== AIM44 (Altered inheritance of mitochondria protein 44), Saccharomyces cerevisiae ==

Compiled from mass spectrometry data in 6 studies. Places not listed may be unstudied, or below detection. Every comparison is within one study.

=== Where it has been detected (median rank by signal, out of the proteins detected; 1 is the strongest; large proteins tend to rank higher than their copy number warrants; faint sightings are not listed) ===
- cultured cells; rank 2600 of 4100 (1 study)

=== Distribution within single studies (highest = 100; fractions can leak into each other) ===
- fractions of cultured cells: ER membranes, Rtn1 immunoisolation 100, carbonate-washed membranes 46, crude membranes 24, whole 22

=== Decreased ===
- 2 h glycerol at 37°C vs glucose, wild type [Saccharomyces cerevisiae BY4741 cells]: 1.6x (n=4)

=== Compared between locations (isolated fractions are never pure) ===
- Elo3-isolated ER membranes vs whole cell lysate [Saccharomyces cerevisiae cells expressing Elo3 bait grown in SCD complete medium]: 8.4x higher (n=3)
- Rtn1-isolated ER membranes vs whole cell lysate [Saccharomyces cerevisiae cells expressing Rtn1 bait grown in SCD complete medium]: 9.5x higher (n=3)

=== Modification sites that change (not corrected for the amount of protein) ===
- S195 phosphorylation (Q99299): rim15 deletion vs wild type, both treated with rapamycin for 1 h [Saccharomyces cerevisiae cells grown in synthetic dextrose complete medium]: 2.8x lower (n=3)
- S195 phosphorylation (Q99299): nitrogen starvation vs exponential growth, wild type [Saccharomyces cerevisiae wild-type cells grown in synthetic dextrose complete medium]: 1.6x lower (n=6)
- S344 phosphorylation (Q99299): nitrogen starvation vs exponential growth, wild type [Saccharomyces cerevisiae wild-type cells grown in synthetic dextrose complete medium]: 1.6x lower (n=6)
- S358 phosphorylation (Q99299): nitrogen starvation vs exponential growth, wild type [Saccharomyces cerevisiae wild-type cells grown in synthetic dextrose complete medium]: 2.6x lower (n=6)
- S368 phosphorylation (Q99299): rim15 deletion vs wild type, both treated with rapamycin for 1 h [Saccharomyces cerevisiae cells grown in synthetic dextrose complete medium]: 4.1x lower (n=3)
- S368 phosphorylation (Q99299): heat shock vs exponential growth, both untreated [Saccharomyces cerevisiae cells grown in SD medium]: 2.2x lower (n=3)
- S368 phosphorylation (Q99299): nitrogen starvation vs exponential growth, wild type [Saccharomyces cerevisiae wild-type cells grown in synthetic dextrose complete medium]: 2.3x lower (n=6)
- S407 phosphorylation (Q99299): rapamycin for 1 h vs untreated, in npr1 deletion cells [Saccharomyces cerevisiae cells grown in synthetic dextrose complete medium]: 1.7x higher (n=3)
- S407 phosphorylation (Q99299): nitrogen starvation vs exponential growth, wild type [Saccharomyces cerevisiae wild-type cells grown in synthetic dextrose complete medium]: 1.7x lower (n=6)
- S415 phosphorylation (Q99299): nitrogen starvation vs exponential growth, wild type [Saccharomyces cerevisiae wild-type cells grown in synthetic dextrose complete medium]: 2.1x lower (n=6)
- S421 phosphorylation (Q99299): nitrogen starvation vs exponential growth, wild type [Saccharomyces cerevisiae wild-type cells grown in synthetic dextrose complete medium]: 1.7x lower (n=6)
- S428 phosphorylation (Q99299): rapamycin for 1 h vs untreated, in npr1 deletion cells [Saccharomyces cerevisiae cells grown in synthetic dextrose complete medium]: 1.5x higher (n=3)
- S428 phosphorylation (Q99299): nitrogen starvation vs exponential growth, wild type [Saccharomyces cerevisiae wild-type cells grown in synthetic dextrose complete medium]: 1.7x lower (n=6)
- S461 phosphorylation (Q99299): nitrogen starvation vs exponential growth, wild type [Saccharomyces cerevisiae wild-type cells grown in synthetic dextrose complete medium]: 1.9x lower (n=6)
- S474 phosphorylation (Q99299): nitrogen starvation vs exponential growth, wild type [Saccharomyces cerevisiae wild-type cells grown in synthetic dextrose complete medium]: 2x lower (n=6)
- S485 phosphorylation (Q99299): nitrogen starvation vs exponential growth, wild type [Saccharomyces cerevisiae wild-type cells grown in synthetic dextrose complete medium]: 2x lower (n=6)
- S711 phosphorylation (Q99299): nitrogen starvation vs exponential growth, wild type [Saccharomyces cerevisiae wild-type cells grown in synthetic dextrose complete medium]: 2.7x lower (n=6)
- S717 and/or S720 phosphorylation (Q99299): starvation vs exponential growth [Saccharomyces cerevisiae BY4741 cells]: quantified only in Exponential (n=2)
- S720 phosphorylation (Q99299): rim15 deletion vs wild type, both treated with rapamycin for 1 h [Saccharomyces cerevisiae cells grown in synthetic dextrose complete medium]: 5.7x lower (n=3)
- S720 phosphorylation (Q99299): nitrogen starvation vs exponential growth, wild type [Saccharomyces cerevisiae wild-type cells grown in synthetic dextrose complete medium]: 2.6x lower (n=6)
- S737 and/or S740 phosphorylation (Q99299): nitrogen starvation vs exponential growth, wild type [Saccharomyces cerevisiae wild-type cells grown in synthetic dextrose complete medium]: 2.3x lower (n=6)
- S749 phosphorylation (Q99299): nitrogen starvation vs exponential growth, wild type [Saccharomyces cerevisiae wild-type cells grown in synthetic dextrose complete medium]: 2.7x lower (n=6)
- T238 phosphorylation (Q99299): nitrogen starvation vs exponential growth, wild type [Saccharomyces cerevisiae wild-type cells grown in synthetic dextrose complete medium]: 1.9x lower (n=6)
- T431 phosphorylation (Q99299): nitrogen starvation vs exponential growth, wild type [Saccharomyces cerevisiae wild-type cells grown in synthetic dextrose complete medium]: 2.3x lower (n=6)
- T751 phosphorylation (Q99299): nitrogen starvation vs exponential growth, wild type [Saccharomyces cerevisiae wild-type cells grown in synthetic dextrose complete medium]: 2.1x lower (n=6)